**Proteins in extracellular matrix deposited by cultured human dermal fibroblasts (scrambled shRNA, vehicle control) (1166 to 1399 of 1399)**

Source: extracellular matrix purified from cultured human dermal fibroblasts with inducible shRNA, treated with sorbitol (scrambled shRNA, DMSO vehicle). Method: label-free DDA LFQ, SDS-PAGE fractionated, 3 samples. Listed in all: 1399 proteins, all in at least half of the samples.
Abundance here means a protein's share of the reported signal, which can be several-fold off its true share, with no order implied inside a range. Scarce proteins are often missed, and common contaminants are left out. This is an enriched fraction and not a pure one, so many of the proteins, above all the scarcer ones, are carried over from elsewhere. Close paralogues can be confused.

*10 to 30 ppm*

- AARS1
- ABCB10
- ACSL3
- ADAR
- ADD3
- AKAP12
- ANKFY1
- ANO6
- AP3B1
- ATP9A
- BZW1
- CALCOCO2
- CAMK2D
- CAPNS1
- CBR1
- CCAR2
- CCDC127
- CCT5
- CDC42BPA
- CDC42BPB
- CEBPZ
- CHCHD6
- CHD4
- CHMP6
- CHTOP
- CLPX
- CS
- CTSD
- CUL4B
- CYBC1
- DCN
- DCUN1D3
- DDB1
- DDR2
- DHX15
- DHX30
- DNAJC13
- DNM2
- DOCK7
- DYNC1I2
- EEA1
- EFTUD2
- EHD1
- EHD4
- EIF2AK2
- EIF3F
- ELOB
- EML2
- EPB41
- EPHX1
- ERGIC3
- EXD2
- FNDC3A
- FNDC3B
- FUBP3
- FUT8
- FYCO1
- GALNT5
- GOLM1
- GPI
- GPX1
- GTPBP4
- HEATR1
- HMCN1
- HMOX2
- HNRNPUL1
- ISOC1
- ITGA1
- ITGB3
- KANK2
- KPNA3
- LARS1
- LAS1L
- LNPEP
- MAGED2
- MAP7D1
- MARCKS
- MARS1
- MDFIC
- MECP2
- MGAT1
- MPDZ
- MRPL43
- MRPS15
- MRPS31
- MRPS5
- MTA2
- MTDH
- MYO1E/MYO1F
- NCLN
- NDUFAF3
- NEFM
- NFASC
- NGDN
- NOL6
- NOP58
- NUP107
- NUP205
- OPTN
- OSBPL5
- P3H1
- PAPSS2
- PARP4
- PARP9
- PBXIP1
- PCNT
- PDCD11
- PDGFRA
- PELP1
- PHIP
- PI4KA
- PLIN3
- PLXNB2
- POLR2E
- PPP1R18
- PRAF2
- PSIP1
- PSMA7/PSMA8
- PSMC2
- PSMC4
- PSMD5
- PTPN1
- PUM3
- RBM28
- RPL30
- RPL7L1
- RRP1
- RSF1
- RTCB
- RUVBL2
- SBDS
- SEC31A
- SEMA3C
- SEPTIN11
- SERINC1
- SF3A1
- SF3B2
- SF3B3
- SIPA1L1
- SLC25A15
- SLC30A9
- SLC38A10
- SLC44A1
- SLC4A7
- SMARCA1
- SMARCA4
- SNRNP200
- SNRPD1
- SNW1
- SPARC
- SRPRA
- STAT3
- STEAP3
- STIM1
- STX2
- TARDBP
- TBC1D15
- TFAM
- TIMM29
- TM9SF2
- TMEM237
- TMEM63B
- TNS2
- TOR4A
- TPM3
- TRAM2
- TRIM25
- TRIP12
- UBR4
- USO1
- VARS1
- XRCC6
- ZFR

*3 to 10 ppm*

- ABCF1
- ADD1
- ADM
- AEBP1
- AGRN
- AP3D1
- CAP2
- CEMIP2
- CENPB
- CKAP5
- CLEC11A
- CNNM3
- CNTNAP1
- CYP51A1
- DAB2
- DDX24
- DTNB
- DYNC1LI1
- EIF3B
- EPB41L3
- FAM120A
- FAT4
- GIGYF2
- HSD17B4
- IL6ST
- KARS1
- KEAP1
- LAP3
- LRRFIP1
- MATN2
- MYO18A
- NAT10
- NONO
- NOP2
- NXN
- PACSIN3
- PALLD
- PALM2AKAP2
- PARP14
- PBRM1
- PKP4
- PRKAR2A
- SAFB2
- SIRPA
- SLIT2
- SLIT3
- SMCHD1
- STBD1
- STXBP1
- THBS2
- THRAP3
- TMF1
- TNIP1
- TNKS1BP1
- UFSP2
- UGGT1
- UTP14A
- YBX3
- ZC3HAV1

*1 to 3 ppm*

- TRIM28
- XRN2